Protein abundance in human SK-N-SH neuroblastoma cells engineered for SARS-CoV-2 infection, mock-infected and infected cells combined (1 to 386 of 4637)

SK-N-SH is a human neuroblastoma line containing both neuroblast-like and substrate-adherent cells, and it serves here as a brain model. It was modified to support SARS-CoV-2 infection. Mock-infected and infected cultures, with or without interferon treatment, were profiled together.

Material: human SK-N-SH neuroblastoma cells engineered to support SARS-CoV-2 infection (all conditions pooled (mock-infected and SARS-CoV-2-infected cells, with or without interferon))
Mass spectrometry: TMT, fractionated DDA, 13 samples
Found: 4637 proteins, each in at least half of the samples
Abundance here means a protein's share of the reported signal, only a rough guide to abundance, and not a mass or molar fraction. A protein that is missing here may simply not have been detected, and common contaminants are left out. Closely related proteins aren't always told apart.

Neuroblast differentiation-associated protein AHNAK (AHNAK): 1.1%; Myosin-9 (MYH9): 1.1%; Filamin-A (FLNA): 0.8%; Vimentin (VIM): 0.78%; Actin, cytoplasmic 1 (ACTB): 0.66%; Pyruvate kinase PKM (PKM): 0.58%; Plectin (PLEC): 0.58%; Heat shock cognate 71 kDa protein (HSPA8): 0.52%; Alpha-enolase (ENO1): 0.48%; Microtubule-associated protein 1B (MAP1B): 0.47%; Endoplasmic reticulum chaperone BiP (HSPA5): 0.44%; Glyceraldehyde-3-phosphate dehydrogenase (GAPDH): 0.44%; Talin-1 (TLN1): 0.42%; Filamin-C (FLNC): 0.42%; Alpha-actinin-4 (ACTN4): 0.4%; Filamin-B (FLNB): 0.38%; Heat shock protein HSP 90-alpha (HSP90AA1): 0.36%; Spectrin alpha chain, non-erythrocytic 1 (SPTAN1): 0.36%; Elongation factor 2 (EEF2): 0.34%; Prelamin-A/C (LMNA): 0.33%.
Endoplasmin (HSP90B1): 0.31%; Annexin A2 (ANXA2/ANXA2P2): 0.31%; Vinculin (VCL): 0.3%; Tubulin beta-4B chain (TUBB4B): 0.29%; Protein disulfide-isomerase A4 (PDIA4): 0.29%; Protein disulfide-isomerase A3 (PDIA3): 0.29%; 60 kDa heat shock protein, mitochondrial (HSPD1): 0.29%; Spectrin beta chain, non-erythrocytic 1 (SPTBN1): 0.28%; Cofilin-1 (CFL1): 0.28%; Elongation factor 1-alpha 1 (EEF1A1/EEF1A1P5): 0.28%; Protein disulfide-isomerase (P4HB): 0.28%; Tubulin alpha-1B chain (TUBA1B): 0.27%; Caldesmon 1 (CALD1): 0.27%; Fructose-bisphosphate aldolase A (ALDOA): 0.26%; Heterogeneous nuclear ribonucleoproteins A2/B1 (HNRNPA2B1): 0.26%; Tenascin (TNC): 0.25%; Nestin (NES): 0.25%; Heterogeneous nuclear ribonucleoprotein U (HNRNPU): 0.25%; Peptidyl-prolyl cis-trans isomerase A (PPIA): 0.24%; Nucleolin (NCL): 0.24%.
Tropomyosin 1 (TPM1): 0.23%; Heat shock 70 kDa protein 4 (HSPA4): 0.23%; Stress-70 protein, mitochondrial (HSPA9): 0.23%; Cytoplasmic dynein 1 heavy chain 1 (DYNC1H1): 0.23%; Myosin-10 (MYH10): 0.23%; Heat shock protein HSP 90-beta (HSP90AB1): 0.23%; Protein-glutamine gamma-glutamyltransferase 2 (TGM2): 0.23%; Calreticulin (CALR): 0.23%; Transitional endoplasmic reticulum ATPase (VCP): 0.22%; Triosephosphate isomerase (TPI1): 0.22%; Stress-induced-phosphoprotein 1 (STIP1): 0.22%; Thymosin beta-4 (TMSB4X): 0.21%; Moesin (MSN): 0.21%; Phosphoglycerate kinase 1 (PGK1): 0.21%; Alpha-actinin-1 (ACTN1): 0.2%; Clathrin heavy chain 1 (CLTC): 0.2%; DNA-dependent protein kinase catalytic subunit (PRKDC): 0.19%; Galectin-1 (LGALS1): 0.19%; ATP synthase F(1) complex subunit alpha, mitochondrial (ATP5F1A): 0.19%; Cytoskeleton-associated protein 4 (CKAP4): 0.19%.
Profilin-1 (PFN1): 0.19%; Bifunctional glutamate/proline--tRNA ligase (EPRS1): 0.19%; Fatty acid synthase (FASN): 0.19%; Annexin A1 (ANXA1): 0.18%; Ubiquitin carboxyl-terminal hydrolase isozyme L1 (UCHL1): 0.18%; Actin, alpha cardiac muscle 1 (ACTC1/ACTA1): 0.18%; Heterogeneous nuclear ribonucleoprotein Q (SYNCRIP): 0.18%; Microtubule-associated protein 4 (MAP4): 0.18%; Kinectin (KTN1): 0.18%; Ribosome-binding protein 1 (RRBP1): 0.18%; Nuclear mitotic apparatus protein 1 (NUMA1): 0.18%; Poly [ADP-ribose] polymerase 1 (PARP1): 0.17%; T-complex protein 1 subunit gamma (CCT3): 0.17%; Ras GTPase-activating-like protein IQGAP1 (IQGAP1): 0.17%; Nucleoside diphosphate kinase B (NME2): 0.16%; Calmodulin-3 (CALM3/CALM2/CALM1): 0.16%; Staphylococcal nuclease domain-containing protein 1 (SND1): 0.16%; Peptidyl-prolyl cis-trans isomerase B (PPIB): 0.16%; Heterogeneous nuclear ribonucleoprotein M (HNRNPM): 0.16%; Calnexin (CANX): 0.16%.
Nucleophosmin (NPM1): 0.16%; Vigilin (HDLBP): 0.16%; Transcription intermediary factor 1-beta (TRIM28): 0.16%; Heterogeneous nuclear ribonucleoproteins C1/C2 (HNRNPC): 0.16%; Malate dehydrogenase, mitochondrial (MDH2): 0.16%; Integrin beta-1 (ITGB1): 0.16%; Lupus La protein (SSB): 0.16%; High mobility group protein B1 (HMGB1/HMGB1P1): 0.16%; T-complex protein 1 subunit theta (CCT8): 0.15%; Heterogeneous nuclear ribonucleoprotein A1 (HNRNPA1/HNRNPA1L2/HNRNPA1L3): 0.15%; A-kinase anchor protein 12 (AKAP12): 0.15%; Leucine-rich PPR motif-containing protein, mitochondrial (LRPPRC): 0.15%; Calumenin (CALU): 0.15%; 14-3-3 protein epsilon (YWHAE): 0.15%; Adenylyl cyclase-associated protein 1 (CAP1): 0.15%; Trifunctional enzyme subunit alpha, mitochondrial (HADHA): 0.14%; Peroxiredoxin-1 (PRDX1): 0.14%; Large ribosomal subunit protein eL8 (RPL7A): 0.14%; Heat shock 70 kDa protein 1B (HSPA1B/HSPA1A): 0.14%; Large ribosomal subunit protein uL18 (RPL5): 0.14%.
T-complex protein 1 subunit epsilon (CCT5): 0.14%; Probable ATP-dependent RNA helicase DDX5 (DDX5): 0.14%; Splicing factor, proline- and glutamine-rich (SFPQ): 0.14%; Nucleoprotein TPR (TPR): 0.14%; Transketolase (TKT): 0.14%; Heterogeneous nuclear ribonucleoprotein D0 (HNRNPD): 0.14%; Transgelin (TAGLN): 0.14%; Small ribosomal subunit protein uS3 (RPS3): 0.14%; Fascin (FSCN1): 0.14%; WD repeat-containing protein 1 (WDR1): 0.13%; GTP-binding nuclear protein Ran (RAN): 0.13%; T-complex protein 1 subunit beta (CCT2): 0.13%; Polyadenylate-binding protein 1 (PABPC1/PABPC3): 0.13%; Small ribosomal subunit protein eS8 (RPS8): 0.13%; Angiotensin-converting enzyme 2 (ACE2): 0.13%; Eukaryotic translation initiation factor 4 gamma 1 (EIF4G1): 0.13%; X-ray repair cross-complementing protein 6 (XRCC6): 0.13%; Phosphoglycerate mutase 1 (PGAM1): 0.13%; Far upstream element-binding protein 2 (KHSRP): 0.13%; SERPINE1 mRNA-binding protein 1 (SERBP1): 0.13%.
Neutral alpha-glucosidase AB (GANAB): 0.13%; Elongation factor Tu, mitochondrial (TUFM): 0.13%; Histone H2B type 1-C/E/F/G/I (H2BC4/H2BC14/H2BC15/…): 0.13%; 5'-nucleotidase (NT5E): 0.13%; Serpin H1 (SERPINH1): 0.13%; Large ribosomal subunit protein uL3 (RPL3): 0.12%; ATP-citrate synthase (ACLY): 0.12%; Tropomyosin 3 (TPM3): 0.12%; Large ribosomal subunit protein uL1 (RPL10A): 0.12%; 14-3-3 protein zeta/delta (YWHAZ): 0.12%; Matrin-3 (MATR3): 0.12%; Plastin-3 (PLS3): 0.12%; Small ribosomal subunit protein eS4, X isoform (RPS4X/RPS4Y2/RPS4Y1): 0.12%; Histone H1.2 (H1-2): 0.12%; Large ribosomal subunit protein uL4 (RPL4): 0.12%; Interleukin enhancer-binding factor 3 (ILF3): 0.12%; Heat shock protein 105 kDa (HSPH1): 0.12%; Heat shock protein beta-1 (HSPB1): 0.12%; Heterogeneous nuclear ribonucleoprotein A3 (HNRNPA3): 0.12%; Large ribosomal subunit protein uL22 (RPL17): 0.12%.
Histone H4 (H4C1): 0.12%; Glucosidase 2 subunit beta (PRKCSH): 0.12%; ATP-dependent RNA helicase DDX1 (DDX1): 0.12%; Eukaryotic initiation factor 4A-I (EIF4A1): 0.12%; Lamin-B1 (LMNB1): 0.12%; Aldo-keto reductase family 1 member B1 (AKR1B1): 0.12%; Rab GDP dissociation inhibitor beta (GDI2): 0.12%; Protein disulfide-isomerase A6 (PDIA6): 0.11%; Inorganic pyrophosphatase (PPA1): 0.11%; Transgelin-2 (TAGLN2): 0.11%; L-lactate dehydrogenase B chain (LDHB): 0.11%; Inosine-5'-monophosphate dehydrogenase 2 (IMPDH2): 0.11%; Tropomyosin beta chain (TPM2): 0.11%; Drebrin (DBN1): 0.11%; C-1-tetrahydrofolate synthase, cytoplasmic (MTHFD1): 0.11%; MICOS complex subunit MIC60 (IMMT): 0.11%; Nucleolar RNA helicase 2 (DDX21): 0.11%; Small ribosomal subunit protein uS2 (RPSA): 0.11%; Kinesin-1 heavy chain (KIF5B): 0.11%; Stathmin (STMN1): 0.11%.
Hepatoma-derived growth factor (HDGF): 0.11%; Small ribosomal subunit protein eS1 (RPS3A): 0.11%; L-lactate dehydrogenase A chain (LDHA): 0.11%; Dihydropyrimidinase-related protein 3 (DPYSL3): 0.11%; ATP synthase F(1) complex subunit beta, mitochondrial (ATP5F1B): 0.11%; Heterogeneous nuclear ribonucleoprotein K (HNRNPK): 0.11%; Small ribosomal subunit protein uS5 (RPS2): 0.11%; Non-selective voltage-gated ion channel VDAC1 (VDAC1): 0.11%; Ubiquitin-like modifier-activating enzyme 1 (UBA1): 0.11%; Superoxide dismutase [Mn], mitochondrial (SOD2): 0.11%; Proliferation-associated protein 2G4 (PA2G4): 0.1%; Tropomyosin alpha-4 chain (TPM4): 0.1%; Treacle protein (TCOF1): 0.1%; Heterogeneous nuclear ribonucleoprotein U-like protein 2 (HNRNPUL2): 0.1%; Large ribosomal subunit protein uL30 (RPL7): 0.1%; Septin-7 (SEPTIN7): 0.1%; Major vault protein (MVP): 0.1%; ATP-dependent RNA helicase A (DHX9): 0.1%; Rho GDP-dissociation inhibitor 1 (ARHGDIA): 0.1%; T-complex protein 1 subunit alpha (TCP1): 0.1%.
Leucine--tRNA ligase, cytoplasmic (LARS1): 0.1%; Eukaryotic translation initiation factor 3 subunit A (EIF3A): 0.1%; Heterogeneous nuclear ribonucleoprotein R (HNRNPR): 0.1%; Centrosomal protein of 170 kDa (CEP170): 0.1%; Ubiquitin-ribosomal protein eS31 fusion protein (RPS27A): 0.1%; Heterogeneous nuclear ribonucleoprotein L (HNRNPL): 0.1%; Small ribosomal subunit protein RACK1 (RACK1): 0.099%; E3 SUMO-protein ligase RanBP2 (RANBP2): 0.099%; RuvB-like 2 (RUVBL2): 0.099%; Sarcoplasmic/endoplasmic reticulum calcium ATPase 2 (ATP2A2): 0.099%; Fibronectin (FN1): 0.099%; U5 small nuclear ribonucleoprotein 200 kDa helicase (SNRNP200): 0.099%; Hypoxia up-regulated protein 1 (HYOU1): 0.098%; Nuclear migration protein nudC (NUDC): 0.097%; Trifunctional purine biosynthetic protein adenosine-3 (GART): 0.097%; Ran-specific GTPase-activating protein (RANBP1): 0.097%; Src substrate cortactin (CTTN): 0.097%; Eukaryotic translation initiation factor 5A-1 (EIF5A/EIF5AL1): 0.096%; 26S proteasome regulatory subunit 8 (PSMC5): 0.096%; Dihydropyrimidinase-related protein 2 (DPYSL2): 0.096%.
Proteasome activator complex subunit 1 (PSME1): 0.095%; Large ribosomal subunit protein uL23 (RPL23A): 0.094%; Tubulin beta chain (TUBB): 0.094%; Bifunctional purine biosynthesis protein ATIC (ATIC): 0.094%; Non-POU domain-containing octamer-binding protein (NONO): 0.094%; Annexin A6 (ANXA6): 0.094%; T-complex protein 1 subunit eta (CCT7): 0.093%; Coatomer subunit alpha (COPA): 0.093%; Coronin-1C (CORO1C): 0.093%; Serine/threonine-protein phosphatase 2A 65 kDa regulatory subunit A alpha isoform (PPP2R1A): 0.093%; T-complex protein 1 subunit zeta (CCT6A): 0.093%; Heterogeneous nuclear ribonucleoprotein H (HNRNPH1): 0.092%; Trifunctional enzyme subunit beta, mitochondrial (HADHB): 0.092%; Large ribosomal subunit protein uL6 (RPL9): 0.091%; Calpastatin (CAST): 0.091%; FACT complex subunit SPT16 (SUPT16H): 0.091%; RNA-binding motif protein, X chromosome (RBMX): 0.091%; Hsp90 co-chaperone Cdc37 (CDC37): 0.091%; Glutathione S-transferase P (GSTP1): 0.091%; Cysteine and glycine-rich protein 1 (CSRP1): 0.09%.
Phosphatidylethanolamine-binding protein 1 (PEBP1): 0.089%; F-actin-capping protein subunit beta (CAPZB): 0.089%; Myosin light polypeptide 6 (MYL6): 0.089%; Collagen alpha-1(I) chain (COL1A1): 0.089%; Perilipin-3 (PLIN3): 0.088%; PC4 and SFRS1-interacting protein (PSIP1): 0.088%; Glucose-6-phosphate 1-dehydrogenase (G6PD): 0.087%; Heterogeneous nuclear ribonucleoprotein D-like (HNRNPDL): 0.087%; Thioredoxin domain-containing protein 5 (TXNDC5): 0.087%; Small ribosomal subunit protein eS6 (RPS6): 0.087%; Large ribosomal subunit protein eL6 (RPL6): 0.086%; Malate dehydrogenase, cytoplasmic (MDH1): 0.086%; General transcription factor II-I (GTF2I): 0.086%; Serine-threonine kinase receptor-associated protein (STRAP): 0.085%; Nicotinamide phosphoribosyltransferase (NAMPT): 0.085%; Lamin-B2 (LMNB2): 0.085%; ATP-dependent RNA helicase DDX3X (DDX3X): 0.085%; Non-selective voltage-gated ion channel VDAC2 (VDAC2): 0.084%; Zyxin (ZYX): 0.084%; Cytosol aminopeptidase (LAP3): 0.084%.
Programmed cell death 6-interacting protein (PDCD6IP): 0.084%; Prolyl 4-hydroxylase subunit alpha-1 (P4HA1): 0.083%; Cytoskeleton-associated protein 5 (CKAP5): 0.082%; Core histone macro-H2A.1 (MACROH2A1): 0.082%; RNA-binding protein FUS (FUS): 0.082%; Peptidyl-prolyl cis-trans isomerase FKBP4 (FKBP4): 0.082%; Actin-related protein 3 (ACTR3): 0.082%; Early endosome antigen 1 (EEA1): 0.082%; Catenin alpha-1 (CTNNA1): 0.082%; Aspartate aminotransferase, mitochondrial (GOT2): 0.082%; Golgi apparatus protein 1 (GLG1): 0.081%; Annexin A5 (ANXA5): 0.081%; 26S proteasome regulatory subunit 4 (PSMC1): 0.081%; Septin-9 (SEPTIN9): 0.08%; Microtubule actin crosslinking factor 1 (MACF1): 0.08%; Small ribosomal subunit protein eS12 (RPS12): 0.08%; Large ribosomal subunit protein uL2 (RPL8): 0.079%; RuvB-like 1 (RUVBL1): 0.079%; Cell cycle and apoptosis regulator protein 2 (CCAR2): 0.079%; Kinesin light chain 1 (KLC1): 0.078%.
Dolichyl-diphosphooligosaccharide--protein glycosyltransferase subunit 1 (RPN1): 0.078%; LIM and SH3 domain protein 1 (LASP1): 0.078%; Elongation factor 1-beta (EEF1B2): 0.078%; Parkinson disease protein 7 (PARK7): 0.078%; Glucose-6-phosphate isomerase (GPI): 0.078%; Large ribosomal subunit protein eL24 (RPL24): 0.078%; Prohibitin 1 (PHB1): 0.077%; Histone H1.5 (H1-5): 0.077%; DNA topoisomerase 1 (TOP1): 0.076%; CD166 antigen (ALCAM): 0.076%; Myoferlin (MYOF): 0.076%; Large ribosomal subunit protein P2 (RPLP2): 0.076%; Peroxiredoxin-6 (PRDX6): 0.075%; Large ribosomal subunit protein uL10 (RPLP0/RPLP0P6): 0.075%; Dynactin subunit 1 (DCTN1): 0.075%; Mitochondrial import receptor subunit TOM70 (TOMM70): 0.075%; High mobility group protein B2 (HMGB2): 0.075%; Sodium/potassium-transporting ATPase subunit alpha-1 (ATP1A1): 0.075%; Tubulin-specific chaperone A (TBCA): 0.074%; Alcohol dehydrogenase class-3 (ADH5): 0.074%.
RNA-binding protein 14 (RBM14): 0.074%; Stalled ribosome sensor GCN1 (GCN1): 0.074%; Structural maintenance of chromosomes protein 1A (SMC1A): 0.074%; Large ribosomal subunit protein uL11 (RPL12): 0.074%; Leucine-rich repeat-containing protein 59 (LRRC59): 0.074%; Tyrosine--tRNA ligase, cytoplasmic (YARS1): 0.073%; 14-3-3 protein theta (YWHAQ): 0.073%; Heterogeneous nuclear ribonucleoprotein A0 (HNRNPA0): 0.073%; Insulin-like growth factor 2 mRNA-binding protein 3 (IGF2BP3): 0.073%; Calcyclin-binding protein (CACYBP): 0.072%; Cold shock domain-containing protein E1 (CSDE1): 0.072%; Septin-2 (SEPTIN2): 0.072%; Bifunctional phosphoribosylaminoimidazole carboxylase/phosphoribosylaminoimidazole succinocarboxamide synthetase (PAICS): 0.072%; PDZ and LIM domain protein 4 (PDLIM4): 0.072%; 6-phosphogluconate dehydrogenase, decarboxylating (PGD): 0.072%; Ubiquitin-associated protein 2-like (UBAP2L): 0.072%; Proteasome subunit alpha type-6 (PSMA6): 0.072%; Nucleosome assembly protein 1-like 1 (NAP1L1): 0.071%; Eukaryotic peptide chain release factor GTP-binding subunit ERF3A (GSPT1): 0.071%; Hexokinase-1 (HK1): 0.071%.
Splicing factor 3B subunit 2 (SF3B2): 0.071%; Superoxide dismutase [Cu-Zn] (SOD1): 0.07%; Peroxisomal multifunctional enzyme type 2 (HSD17B4): 0.07%; Large ribosomal subunit protein eL13 (RPL13): 0.07%; Ras-related protein Rab-7a (RAB7A): 0.07%; Replicase polyprotein 1ab (rep) from Severe acute respiratory syndrome coronavirus 2: 0.07%; Large ribosomal subunit protein uL13 (RPL13A): 0.07%; Far upstream element-binding protein 1 (FUBP1): 0.07%; RNA transcription, translation and transport factor protein (RTRAF): 0.069%; Serine/threonine-protein kinase PAK 2 (PAK2): 0.069%; Ubiquitin carboxyl-terminal hydrolase 5 (USP5): 0.069%; Ribonuclease inhibitor (RNH1): 0.069%; RNA-splicing ligase RtcB homolog (RTCB): 0.069%; Glutamine--tRNA ligase (QARS1): 0.069%; Small ribosomal subunit protein eS7 (RPS7): 0.069%; Acetyl-CoA acetyltransferase, mitochondrial (ACAT1): 0.069%; Gelsolin (GSN): 0.068%; 26S proteasome regulatory subunit 6A (PSMC3): 0.068%; T-complex protein 1 subunit delta (CCT4): 0.068%; LIM domain and actin-binding protein 1 (LIMA1): 0.068%.
Collagen alpha-1(III) chain (COL3A1): 0.067%; Myotrophin (MTPN): 0.067%; 28 kDa heat- and acid-stable phosphoprotein (PDAP1): 0.067%; Splicing factor 3A subunit 1 (SF3A1): 0.067%; Valine--tRNA ligase (VARS1): 0.067%; Dihydrolipoyl dehydrogenase, mitochondrial (DLD): 0.067%; Myosin regulatory light chain 12A (MYL12A/MYL12B): 0.067%; Small ribosomal subunit protein uS17 (RPS11): 0.067%; Alanine--tRNA ligase, cytoplasmic (AARS1): 0.067%; Eukaryotic translation initiation factor 2 subunit 1 (EIF2S1): 0.067%; ATP-binding cassette sub-family E member 1 (ABCE1): 0.066%; Tubulin beta-3 chain (TUBB3): 0.066%; Small ribosomal subunit protein eS19 (RPS19): 0.066%; Puromycin-sensitive aminopeptidase (NPEPPS): 0.066%; Glutathione S-transferase omega-1 (GSTO1): 0.066%; Arginine--tRNA ligase, cytoplasmic (RARS1): 0.066%; Coatomer subunit delta (ARCN1): 0.066%; S-adenosylmethionine synthase isoform type-2 (MAT2A): 0.066%; Poly(rC)-binding protein 2 (PCBP2): 0.065%; X-ray repair cross-complementing protein 5 (XRCC5): 0.065%.
Elongation factor 1-delta (EEF1D): 0.065%; ATP-dependent 6-phosphofructokinase, platelet type (PFKP): 0.065%; Large ribosomal subunit protein uL14 (RPL23): 0.065%; PDZ and LIM domain protein 7 (PDLIM7): 0.065%; Actin-related protein 2/3 complex subunit 1A (A0A1W2PNV4): 0.064%; Signal recognition particle subunit SRP72 (SRP72): 0.064%; ATP-binding cassette sub-family F member 1 (ABCF1): 0.064%; NAD(P) transhydrogenase, mitochondrial (NNT): 0.064%; Double-stranded RNA-specific adenosine deaminase (ADAR): 0.063%; Fumarate hydratase, mitochondrial (FH): 0.063%; Aspartyl/asparaginyl beta-hydroxylase (ASPH): 0.062%; Glycine--tRNA ligase (GARS1): 0.062%; Importin subunit beta-1 (KPNB1): 0.062%; 26S proteasome non-ATPase regulatory subunit 1 (PSMD1): 0.062%; Mesencephalic astrocyte-derived neurotrophic factor (MANF): 0.062%; Eukaryotic translation initiation factor 3 subunit D (EIF3D): 0.062%; Heterogeneous nuclear ribonucleoprotein A/B (HNRNPAB): 0.062%; Threonine--tRNA ligase 1, cytoplasmic (TARS1): 0.062%; Nuclear autoantigenic sperm protein (NASP): 0.062%; Glutamate dehydrogenase 1, mitochondrial (GLUD1/GLUD2): 0.061%.
Prosaposin (PSAP): 0.061%; Thymosin beta-10 (TMSB10): 0.061%; Obg-like ATPase 1 (OLA1): 0.061%; Bcl-2-associated transcription factor 1 (BCLAF1): 0.06%; Integrin alpha-3 (ITGA3): 0.06%; Eukaryotic translation initiation factor 3 subunit C (EIF3C/EIF3CL): 0.06%; Apoptosis-inducing factor 1, mitochondrial (AIFM1): 0.06%; DNA repair nuclease/redox regulator APEX1 (APEX1): 0.06%; Isocitrate dehydrogenase [NADP], mitochondrial (IDH2): 0.06%; 14-3-3 protein gamma (YWHAG): 0.06%; 26S proteasome regulatory subunit 7 (PSMC2): 0.06%; Brain acid soluble protein 1 (BASP1): 0.059%; UV excision repair protein RAD23 homolog B (RAD23B): 0.059%; Structural maintenance of chromosomes protein 3 (SMC3): 0.059%; Large ribosomal subunit protein eL30 (RPL30): 0.059%; Prolow-density lipoprotein receptor-related protein 1 (LRP1): 0.059%; Nascent polypeptide-associated complex subunit alpha (NACA): 0.059%; Prostaglandin E synthase 3 (PTGES3): 0.059%; 3-ketoacyl-CoA thiolase, mitochondrial (ACAA2): 0.059%; Small ribosomal subunit protein uS4 (RPS9): 0.059%.
Large ribosomal subunit protein eL22 (RPL22): 0.058%; Isoleucine--tRNA ligase, mitochondrial (IARS2): 0.058%; Protein RCC2 (RCC2): 0.058%; LIM and senescent cell antigen-like-containing domain protein 1 (LIMS1): 0.058%; Thyroid hormone receptor-associated protein 3 (THRAP3): 0.058%; Splicing factor 3B subunit 1 (SF3B1): 0.058%.

Nestin, MAP1B, vimentin, tenascin and transglutaminase 2 rank among the most abundant proteins. Together these point to a largely substrate-adherent, neural-progenitor-like population rather than mature neurons. Values are each protein's share of total measured intensity, not absolute amounts.